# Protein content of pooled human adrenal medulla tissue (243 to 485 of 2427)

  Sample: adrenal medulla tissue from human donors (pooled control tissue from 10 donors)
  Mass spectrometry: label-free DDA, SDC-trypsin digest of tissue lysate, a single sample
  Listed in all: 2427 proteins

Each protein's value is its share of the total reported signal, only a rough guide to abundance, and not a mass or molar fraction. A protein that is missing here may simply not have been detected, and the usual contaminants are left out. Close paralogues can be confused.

Gene name,Amount (ppm)
PGM1,370
SULT1A1/SULT1A2,360
LTA4H,360
RPS7,360
GANAB,360
GSTT1,360
HSP90AB1,360
CBR1,360
CPE,360
KTN1,360
PLG,360
TGM2,350
FASN,350
ALDH3A2,350
NAMPT,350
BCAT2,340
STOM,340
CCT2,340
HNRNPL,340
PRPS2,340
NDUFS1,340
LHPP,340
EEF1A2,340
MGST1,340
HNRNPA3,340
COL18A1,340
F2,330
VDAC2,330
NPEPPS,330
MVP,330
PC,330
ATP6V1E1,330
TMT1A,320
AP2B1,320
CYB5R3,320
MT-CO2,320
MYO1C,320
XRCC5,320
KPNB1,320
PPA1,320
ACSF2,310
NME2,310
CP,310
HNRNPA2B1,310
ADH5,300
PON2,300
GNB1,300
ATL3,300
RSU1,300
ATP1A1,300
HNRNPC/HNRNPCL4/HNRNPCL1/…,290
RPL7,290
PCBP1,290
CLIC1,290
CD81,290
LAMA5,290
GGT5,290
SRP14,290
SPR,280
COL12A1,280
AIFM1,280
TUBB2B/TUBB2A,280
PCCB,280
USP5,280
ALDH7A1,270
HSD17B11,270
H3C15,270
CAPNS1,270
COMT,270
AP2A2,270
RDX,270
GLB1,270
PGD,270
AK1,270
UGGT1,260
GSTM3,260
EIF4A1,260
YWHAH,260
IDH3A,260
PAFAH1B2,260
EHD2,260
PPP1CB,260
SAMHD1,260
IMMT,250
TCP1,250
NID2,250
HNRNPA1L2/HNRNPA1,250
PLBD2,250
PSAP,250
OGN,250
TTR,250
TXNRD1,250
APEX1,250
MFAP4,250
SDHA,240
RPL6,240
UQCRFS1,240
ESD,240
IARS2,240
S100A11,240
SARS1,240
CD9,240
SCG3,240
NDUFA9,230
C1QBP,230
ABAT,230
TPD52L2,230
SCPEP1,230
NSDHL,230
AHSG,230
CCT6A,230
PPIB,230
NCL,230
FLOT2,230
CAPN2,230
ALDH9A1,230
GLRX,230
TPM1,230
MAOB,230
PRKDC,220
NDUFA5,220
ACOT2/ACOT1,220
CCT4,220
GLOD4,220
SERPINC1,220
NUMA1,220
COPB1,220
LAMC1,210
EEF1G,210
SCARB2,210
AK2,210
CNN3,210
BLVRB,210
WDR1,210
RAB7A,210
TUBB4A,210
STIP1,210
PLIN3,210
ARHGAP1,210
ESYT1,200
SDHB,200
RPLP2,200
ACTR1A,200
EPRS1,200
APOH,200
DES,200
RHOA,200
HNRNPR,200
NIPSNAP1,200
HYOU1,200
SND1,200
PAICS,190
HACD3,190
TGFBI,190
PFKM,190
VPS35,190
PNP,190
VDAC3,190
RACK1,190
PYGB,190
PSMC6,190
ETFDH,190
ATP5PD,190
PRKAR1A,190
MATR3,190
SEPTIN2,190
GDI1,180
AKR7A2,180
PRKACA,180
ILVBL,180
PNMT,180
DCTN2,180
ATP5F1C,180
DMD,180
GOT1,180
PPA2,180
PGLS,180
GSTK1,180
XRCC6,180
IGHG4,180
CAPZA2,180
PGRMC1,180
PAM,180
RMDN2,170
RPL23,170
COL15A1,170
UQCRH/UQCRHL,170
ADD1,170
RTN4,170
SCARB1,170
ISOC2,170
SEC23A,170
TXNDC5,170
DDB1,170
ATP6V1B2,170
PCCA,170
GBE1,170
NAPA,170
CYCS,170
STEAP4,170
RAB1B,170
RPL4,170
IGHM,160
HDHD3,160
MGARP,160
NNT,160
DPP7,160
RAP1B/RAP1A/RAP1BL,160
CCT8,160
CALR,160
ME2,160
NDUFS3,160
LRRC59,160
CRYZ,160
HINT2,160
SELENBP1,160
CBX1,160
ALYREF,160
ALDOC,160
NDUFA10,160
ERP44,160
GNS,160
HK1,160
FAH,150
CNPY2,150
CAPN1,150
QDPR,150
TNS1,150
DLAT,150
BIN1,150
ARCN1,150
PAPSS2,150
VAPA,150
ERMP1,150
HNRNPU,150
CCT5,150
DCTN1,150
NDUFA8,150
CFB,150
EHD1,150
PEPD,150
CDC42,150
ARHGDIB,150